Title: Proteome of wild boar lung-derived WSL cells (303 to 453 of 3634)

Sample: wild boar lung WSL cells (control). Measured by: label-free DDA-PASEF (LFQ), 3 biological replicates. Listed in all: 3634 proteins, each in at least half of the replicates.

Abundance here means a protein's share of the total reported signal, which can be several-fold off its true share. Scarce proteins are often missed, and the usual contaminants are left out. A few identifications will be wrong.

ENSSSCG00000036501 WD repeat domain 1 - VGNC Symbol VGNC:94905 (ENSSSCP00000034755): 670 ppm; ENSSSCG00000008098 RNA polymerase I subunit B - VGNC Symbol VGNC:91643 (ENSSSCP00000066078): 670 ppm; ENSSSCG00000013661 eukaryotic translation initiation factor 3 subunit G - VGNC Symbol VGNC:87619 (ENSSSCP00000014524): 670 ppm; ENSSSCG00000017882 MYB binding protein 1a - VGNC Symbol VGNC:90497 (ENSSSCP00000053843): 670 ppm; ENSSSCG00000038308 RAN binding protein 1 - VGNC Symbol VGNC:92076 (ENSSSCP00000010810): 670 ppm; ENSSSCG00000008986 septin 11 - VGNC Symbol VGNC:92720 (ENSSSCP00000009590): 670 ppm; ENSSSCG00000028850 ribosomal protein L26 - NCBI gene (formerly Entrezgene) 100627662 (ENSSSCP00000020139): 660 ppm; ENSSSCG00000006063 poly(A) binding protein cytoplasmic 1 - VGNC Symbol VGNC:98829 (ENSSSCP00000026891): 660 ppm; ENSSSCG00000012252 DEAD-box helicase 3 X-linked - NCBI gene (formerly Entrezgene) 100515940 (ENSSSCP00000066858): 650 ppm; ENSSSCG00000015340 asparagine synthetase (glutamine-hydrolyzing) - NCBI gene (formerly Entrezgene) 100312961 (ENSSSCP00000016267): 650 ppm; ENSSSCG00000013421 polypyrimidine tract binding protein 1 - VGNC Symbol VGNC:100330 (ENSSSCP00000032144): 650 ppm.
ENSSSCG00000029034 cytochrome c oxidase subunit 4I1 - VGNC Symbol VGNC:96957 (ENSSSCP00000022554): 640 ppm; ENSSSCG00000013638 interleukin enhancer binding factor 3 - VGNC Symbol VGNC:89120 (ENSSSCP00000028612): 640 ppm; Serine/arginine-rich splicing factor 1 (SRSF1): 640 ppm; ENSSSCG00000035090 Rac family small GTPase 1 - VGNC Symbol VGNC:92047 (ENSSSCP00000051179): 640 ppm; ENSSSCG00000013017 EH domain containing 1 - VGNC Symbol VGNC:87595 (ENSSSCP00000070801): 640 ppm; ENSSSCG00000016711 chromobox 3 - HGNC:1553 (ENSSSCP00000017701): 630 ppm; ENSSSCG00000006830 proteasome 20S subunit alpha 5 - VGNC Symbol VGNC:98838 (ENSSSCP00000007285): 630 ppm; ENSSSCG00000023245 non-POU domain containing octamer binding - HGNC:7871 (ENSSSCP00000051191): 620 ppm; ENSSSCG00000014248 lamin B1 - VGNC Symbol VGNC:89760 (ENSSSCP00000015156): 620 ppm; ENSSSCG00000017866 Tax1 binding protein 3 - VGNC Symbol VGNC:93755 (ENSSSCP00000018925): 620 ppm; Small ribosomal subunit protein eS17 (RPS17): 620 ppm.
ENSSSCG00000003165 ribosomal protein S11 - VGNC Symbol VGNC:98605 (ENSSSCP00000003432): 610 ppm; ENSSSCG00000004048 t-complex 1 - VGNC Symbol VGNC:93832 (ENSSSCP00000004374): 610 ppm; ENSSSCG00000012913 protein phosphatase 1 catalytic subunit alpha - VGNC Symbol VGNC:91715 (ENSSSCP00000032273): 610 ppm; ENSSSCG00000025534 chromosome segregation 1 like - VGNC Symbol VGNC:96039 (ENSSSCP00000026071): 610 ppm; ENSSSCG00000011158 phosphofructokinase platelet - VGNC Symbol VGNC:96481 (ENSSSCP00000011907): 610 ppm; ENSSSCG00000028869 cullin associated and neddylation dissociated 1 - VGNC Symbol VGNC:97912 (ENSSSCP00000071085): 600 ppm; ENSSSCG00000003189 protein arginine methyltransferase 1 - VGNC Symbol VGNC:91820 (ENSSSCP00000059502): 600 ppm; ENSSSCG00000030260 profilin 2 - VGNC Symbol VGNC:91339 (ENSSSCP00000067114): 600 ppm; ENSSSCG00000024059 vesicle amine transport 1 - VGNC Symbol VGNC:94805 (ENSSSCP00000020816): 600 ppm; ENSSSCG00000034984 proteasome 20S subunit beta 4 - VGNC Symbol VGNC:91907 (ENSSSCP00000049519): 600 ppm; ENSSSCG00000009704 high mobility group box 2 - VGNC Symbol VGNC:88902 (ENSSSCP00000010363): 590 ppm.
ENSSSCG00000009999 TBC1 domain family member 10A - VGNC Symbol VGNC:93759 (ENSSSCP00000010671): 590 ppm; ENSSSCG00000009974 EWS RNA binding protein 1 - VGNC Symbol VGNC:87822 (ENSSSCP00000036228): 590 ppm; ENSSSCG00000012270 ubiquitin like modifier activating enzyme 1 - VGNC Symbol VGNC:94628 (ENSSSCP00000013057): 590 ppm; ENSSSCG00000006740 ATPase Na+/K+ transporting subunit alpha 1 - VGNC Symbol VGNC:98735 (ENSSSCP00000070396): 590 ppm; ENSSSCG00000005976 NADH:ubiquinone oxidoreductase subunit B9 - VGNC Symbol VGNC:90649 (ENSSSCP00000067692): 580 ppm; ENSSSCG00000016590 staphylococcal nuclease and tudor domain containing 1 - VGNC Symbol VGNC:93287 (ENSSSCP00000065887): 580 ppm; ENSSSCG00000015504 calcyclin binding protein - VGNC Symbol VGNC:86133 (ENSSSCP00000061030): 580 ppm; ENSSSCG00000017421 ATP citrate lyase - VGNC Symbol VGNC:85014 (ENSSSCP00000018460): 580 ppm; ENSSSCG00000033432 charged multivesicular body protein 4A - VGNC Symbol VGNC:86651 (ENSSSCP00000033011): 580 ppm, seen in 2 of 3; ENSSSCG00000006775 capping actin protein of muscle Z-line subunit alpha 1 - VGNC Symbol VGNC:86183 (ENSSSCP00000007226): 580 ppm; Sodium/potassium-transporting ATPase subunit beta-1 (ATP1B1): 580 ppm.
ENSSSCG00000010368 glutamate dehydrogenase 1 - NCBI gene (formerly Entrezgene) 100157162 (ENSSSCP00000011056): 580 ppm; ENSSSCG00000013538 KH-type splicing regulatory protein - VGNC Symbol VGNC:89427 (ENSSSCP00000036543): 580 ppm; ENSSSCG00000012560 descr. not available (ENSSSCP00000068831): 580 ppm; Sarcoplasmic/endoplasmic reticulum calcium ATPase 2 (ATP2A2): 580 ppm; ENSSSCG00000001814 IQ motif containing GTPase activating protein 1 - HGNC:6110 (ENSSSCP00000001984): 580 ppm; ENSSSCG00000023643 pyruvate dehydrogenase E1 subunit alpha 1 - HGNC:8806 (ENSSSCP00000021757): 580 ppm; ENSSSCG00000015443 dihydrolipoamide dehydrogenase - NCBI gene (formerly Entrezgene) 397129 (ENSSSCP00000066635): 570 ppm; ENSSSCG00000029251 microtubule associated protein 4 - VGNC Symbol VGNC:103071 (ENSSSCP00000053925): 570 ppm; ENSSSCG00000005944 N-myc downstream regulated 1 - VGNC Symbol VGNC:98825 (ENSSSCP00000031802): 570 ppm; ENSSSCG00000010734 ornithine aminotransferase - NCBI gene (formerly Entrezgene) 100156865 (ENSSSCP00000057323): 570 ppm; Eukaryotic translation initiation factor 1b (EIF1B): 570 ppm.
ENSSSCG00000014292 heat shock protein family A (Hsp70) member 4 - HGNC:5237 (ENSSSCP00000052080): 570 ppm; ENSSSCG00000036924 proteasome 20S subunit alpha 4 - VGNC Symbol VGNC:91901 (ENSSSCP00000068057): 570 ppm; ENSSSCG00000003493 capping actin protein of muscle Z-line subunit beta - VGNC Symbol VGNC:86184 (ENSSSCP00000048858): 570 ppm; ENSSSCG00000010476 myoferlin - VGNC Symbol VGNC:90538 (ENSSSCP00000052034): 570 ppm; ENSSSCG00000038144 of 1 Hsap:myosin heavy chain 10 - HGNC:7568 (ENSSSCP00000045324): 560 ppm; ENSSSCG00000008980 scavenger receptor class B member 2 - VGNC Symbol VGNC:92614 (ENSSSCP00000060975): 560 ppm; ENSSSCG00000039542 calponin 2 - VGNC Symbol VGNC:99619 (ENSSSCP00000072317): 560 ppm; ENSSSCG00000021890 G protein subunit beta 1 - VGNC Symbol VGNC:88529 (ENSSSCP00000039841): 560 ppm; ENSSSCG00000008484 serine and arginine rich splicing factor 7 - VGNC Symbol VGNC:93477 (ENSSSCP00000074507): 560 ppm; ENSSSCG00000010035 tyrosine 3-monooxygenase/tryptophan 5-monooxygenase activation protein eta - VGNC Symbol VGNC:95045 (ENSSSCP00000010705): 560 ppm; ENSSSCG00000000887 of 1 Hsap:thymopoietin - HGNC:11875 (ENSSSCP00000034647): 560 ppm.
26S proteasome regulatory subunit 8 (PSMC5): 550 ppm; ENSSSCG00000004542 asparaginyl-tRNA synthetase 1 - VGNC Symbol VGNC:90583 (ENSSSCP00000037634): 540 ppm; Medium-chain specific acyl-CoA dehydrogenase, mitochondrial (ACADM): 540 ppm; ENSSSCG00000010987 ubiquitin associated protein 2 - VGNC Symbol VGNC:95607 (ENSSSCP00000011718): 540 ppm; ENSSSCG00000031088 descr. not available (ENSSSCP00000019211): 540 ppm; ENSSSCG00000026896 cleavage and polyadenylation specific factor 4 - VGNC Symbol VGNC:86961 (ENSSSCP00000021784): 540 ppm; ENSSSCG00000004294 synaptotagmin binding cytoplasmic RNA interacting protein - VGNC Symbol VGNC:103185 (ENSSSCP00000004639): 530 ppm; ENSSSCG00000007514 VAMP associated protein B and C - NCBI gene (formerly Entrezgene) 100144536 (ENSSSCP00000049987): 530 ppm; ENSSSCG00000008452 leucine rich pentatricopeptide repeat containing - VGNC Symbol VGNC:89824 (ENSSSCP00000023826): 530 ppm; ENSSSCG00000035684 transmembrane p24 trafficking protein 10 - VGNC Symbol VGNC:94054 (ENSSSCP00000035381): 530 ppm; ENSSSCG00000033332 proteasome 20S subunit alpha 7 - VGNC Symbol VGNC:96510 (ENSSSCP00000047002): 530 ppm.
ENSSSCG00000017549 prohibitin - VGNC Symbol VGNC:91368 (ENSSSCP00000018597): 530 ppm; ENSSSCG00000002374 dihydrolipoamide S-succinyltransferase - VGNC Symbol VGNC:87338 (ENSSSCP00000002572): 530 ppm; Transaldolase (TALDO1): 530 ppm; ENSSSCG00000002269 methylenetetrahydrofolate dehydrogenase cyclohydrolase and formyltetrahydrofolate synthetase 1 - VGNC Symbol VGNC:90450 (ENSSSCP00000063439): 530 ppm; ENSSSCG00000040738 dynein cytoplasmic 1 heavy chain 1 - HGNC:2961 (ENSSSCP00000053326): 520 ppm; ENSSSCG00000010203 of 1 Hsap:heterogeneous nuclear ribonucleoprotein F - HGNC:5039 (ENSSSCP00000010879): 520 ppm; ENSSSCG00000008309 sepiapterin reductase - HGNC:11257 (ENSSSCP00000032071): 520 ppm; ENSSSCG00000006051 collagen triple helix repeat containing 1 - VGNC Symbol VGNC:87061 (ENSSSCP00000006461): 520 ppm; ENSSSCG00000025966 eukaryotic translation initiation factor 4H - VGNC Symbol VGNC:97973 (ENSSSCP00000074318): 520 ppm; ENSSSCG00000028227 ribophorin II - VGNC Symbol VGNC:95471 (ENSSSCP00000024920): 520 ppm; ENSSSCG00000018078 mitochondrially encoded cytochrome c oxidase II - VGNC Symbol VGNC:99791 (ENSSSCP00000019138): 510 ppm.
ENSSSCG00000011552 actin related protein 2/3 complex subunit 4 - NCBI gene (formerly Entrezgene) 100155875 (ENSSSCP00000061246): 510 ppm; ENSSSCG00000009509 importin 5 - VGNC Symbol VGNC:89179 (ENSSSCP00000071292): 510 ppm; ENSSSCG00000004963 of 2 Hsap:acidic nuclear phosphoprotein 32 family member D - HGNC:16676 (ENSSSCP00000005338): 510 ppm; ENSSSCG00000016370 septin 2 - NCBI gene (formerly Entrezgene) 100510936 (ENSSSCP00000017344): 510 ppm; ENSSSCG00000008303 chaperonin containing TCP1 subunit 7 - VGNC Symbol VGNC:86385 (ENSSSCP00000008865): 510 ppm; ENSSSCG00000035570 descr. not available (ENSSSCP00000044313): 510 ppm; ENSSSCG00000015938 small RNA binding exonuclease protection factor La - VGNC Symbol VGNC:96599 (ENSSSCP00000057284): 510 ppm; DNA topoisomerase 2-alpha (TOP2A): 500 ppm; ENSSSCG00000017759 aldolase fructose-bisphosphate C - VGNC Symbol VGNC:85246 (ENSSSCP00000036049): 500 ppm; ENSSSCG00000027114 sterol carrier protein 2 - NCBI gene (formerly Entrezgene) 397439 (ENSSSCP00000004169): 500 ppm; ENSSSCG00000011399 G protein subunit alpha i2 - VGNC Symbol VGNC:88522 (ENSSSCP00000012152): 500 ppm.
ENSSSCG00000030642 proliferating cell nuclear antigen - NCBI gene (formerly Entrezgene) 692192 (ENSSSCP00000041307): 500 ppm; ENSSSCG00000008336 annexin A4 - VGNC Symbol VGNC:85369 (ENSSSCP00000051447): 500 ppm; ENSSSCG00000028996 aldehyde dehydrogenase 1 family member A1 - VGNC Symbol VGNC:97877 (ENSSSCP00000026814): 500 ppm; ENSSSCG00000005317 talin 1 - VGNC Symbol VGNC:94020 (ENSSSCP00000053530): 500 ppm; ENSSSCG00000006512 farnesyl diphosphate synthase - VGNC Symbol VGNC:88077 (ENSSSCP00000067990): 500 ppm; ENSSSCG00000006577 S100 calcium binding protein A5 - VGNC Symbol VGNC:92544 (ENSSSCP00000007011): 500 ppm; ENSSSCG00000003520 cell division cycle 42 - NCBI gene (formerly Entrezgene) 780428 (ENSSSCP00000029701): 490 ppm; ENSSSCG00000038992 tubulin beta 6 class V - VGNC Symbol VGNC:94581 (ENSSSCP00000051906): 490 ppm; Cytochrome c oxidase subunit 5B, mitochondrial (COX5B): 490 ppm; ENSSSCG00000035676 G3BP stress granule assembly factor 1 - VGNC Symbol VGNC:88288 (ENSSSCP00000061440): 490 ppm; ENSSSCG00000015952 histone acetyltransferase 1 - VGNC Symbol VGNC:96340 (ENSSSCP00000069993): 490 ppm.
ENSSSCG00000017578 integrin subunit alpha 3 - VGNC Symbol VGNC:89235 (ENSSSCP00000028475): 490 ppm; ENSSSCG00000035690 splicing factor proline and glutamine rich - VGNC Symbol VGNC:98314 (ENSSSCP00000038653): 480 ppm; ENSSSCG00000006628 proteasome 26S subunit non-ATPase 4 - VGNC Symbol VGNC:98839 (ENSSSCP00000007069): 480 ppm; ENSSSCG00000020706 of 1 Hsap:carbonyl reductase 1 - HGNC:1548 (ENSSSCP00000053459): 480 ppm; Large ribosomal subunit protein eL34 (RPL34): 480 ppm; ENSSSCG00000029411 calpain 2 - VGNC Symbol VGNC:95630 (ENSSSCP00000026311): 480 ppm; ENSSSCG00000011356 ubiquinol-cytochrome c reductase core protein 1 - VGNC Symbol VGNC:94728 (ENSSSCP00000012109): 470 ppm; ENSSSCG00000005514 RAB14 member RAS onco family - VGNC Symbol VGNC:98238 (ENSSSCP00000058362): 470 ppm; ENSSSCG00000007173 isocitrate dehydrogenase (NAD(+)) 3 non-catalytic subunit beta - NCBI gene (formerly Entrezgene) 733641 (ENSSSCP00000007635): 470 ppm; ENSSSCG00000000798 twinfilin actin binding protein 1 - VGNC Symbol VGNC:94595 (ENSSSCP00000000848): 470 ppm; ENSSSCG00000000104 DEAD-box helicase 17 - VGNC Symbol VGNC:103229 (ENSSSCP00000032330): 470 ppm.
ENSSSCG00000021977 of 1 Hsap:glycerol-3-phosphate dehydrogenase 1 like - HGNC:28956 (ENSSSCP00000025060): 460 ppm; ENSSSCG00000011317 FYVE and coiled-coil domain autophagy adaptor 1 - VGNC Symbol VGNC:88275 (ENSSSCP00000043163): 460 ppm; ENSSSCG00000037597 cyclin dependent kinase 2 - NCBI gene (formerly Entrezgene) 100154715 (ENSSSCP00000046635): 460 ppm; ENSSSCG00000010081 mitogen-activated protein kinase 1 - VGNC Symbol VGNC:89996 (ENSSSCP00000033480): 460 ppm; ENSSSCG00000040294 of 1 Hsap:SUB1 regulator of transcription - HGNC:19985 (ENSSSCP00000033116): 460 ppm; ENSSSCG00000024126 chaperonin containing TCP1 subunit 5 - VGNC Symbol VGNC:86383 (ENSSSCP00000062309): 460 ppm; ENSSSCG00000014343 of 2 Hsap:matrin 3 - HGNC:6912 (ENSSSCP00000036409): 460 ppm; ENSSSCG00000023264 isocitrate dehydrogenase (NADP(+)) 1 - HGNC:5382 (ENSSSCP00000022058): 460 ppm; ENSSSCG00000045890 ubiquitin fold modifier 1 - HGNC:20597 (ENSSSCP00000072581): 460 ppm; ENSSSCG00000010253 hexokinase 1 - VGNC Symbol VGNC:88892 (ENSSSCP00000037567): 460 ppm; ENSSSCG00000010315 adenosine kinase - VGNC Symbol VGNC:85143 (ENSSSCP00000046350): 460 ppm.
ENSSSCG00000001862 electron transfer flavoprotein subunit alpha - VGNC Symbol VGNC:87801 (ENSSSCP00000038974): 460 ppm; ENSSSCG00000029573 nuclear autoantigenic sperm protein - VGNC Symbol VGNC:90584 (ENSSSCP00000026779): 450 ppm; ENSSSCG00000005024 glycogen phosphorylase L - VGNC Symbol VGNC:92019 (ENSSSCP00000071772): 450 ppm; ENSSSCG00000038966 keratin 7 - HGNC:6445 (ENSSSCP00000043004): 450 ppm; ENSSSCG00000013305 cell cycle associated protein 1 - VGNC Symbol VGNC:86178 (ENSSSCP00000056071): 450 ppm; ENSSSCG00000011811 LIM domain containing preferred translocation partner in lipoma - HGNC:6679 (ENSSSCP00000050890): 450 ppm; ENSSSCG00000024313 NDUFA4 mitochondrial complex associated - NCBI gene (formerly Entrezgene) 100579141 (ENSSSCP00000024241): 450 ppm; ENSSSCG00000010821 glutamyl-prolyl-tRNA synthetase 1 - VGNC Symbol VGNC:96283 (ENSSSCP00000034014): 450 ppm; ENSSSCG00000011101 integrin subunit beta 1 - VGNC Symbol VGNC:96381 (ENSSSCP00000030050): 450 ppm; ENSSSCG00000016578 filamin C - VGNC Symbol VGNC:88157 (ENSSSCP00000034384): 450 ppm; ENSSSCG00000010759 glutaredoxin 3 - VGNC Symbol VGNC:88495 (ENSSSCP00000036593): 440 ppm.
ENSSSCG00000001073 thiopurine S-methyltransferase - VGNC Symbol VGNC:94340 (ENSSSCP00000001143): 440 ppm; ENSSSCG00000037143 ubiquitin conjugating enzyme E2 L3 - NCBI gene (formerly Entrezgene) 100154268 (ENSSSCP00000032339): 440 ppm; ENSSSCG00000000895 small nuclear ribonucleoprotein polypeptide F - NCBI gene (formerly Entrezgene) 100155855 (ENSSSCP00000000958): 440 ppm; ENSSSCG00000030149 calpain small subunit 1 - VGNC Symbol VGNC:96937 (ENSSSCP00000025968): 440 ppm; ENSSSCG00000006468 heparin binding growth factor - VGNC Symbol VGNC:88819 (ENSSSCP00000064020): 440 ppm; ENSSSCG00000015013 radixin - NCBI gene (formerly Entrezgene) 494457 (ENSSSCP00000046261): 440 ppm; ENSSSCG00000016661 septin 7 - VGNC Symbol VGNC:92724 (ENSSSCP00000035888): 440 ppm; ENSSSCG00000031791 ADP ribosylation factor 4 - VGNC Symbol VGNC:85446 (ENSSSCP00000070998): 440 ppm.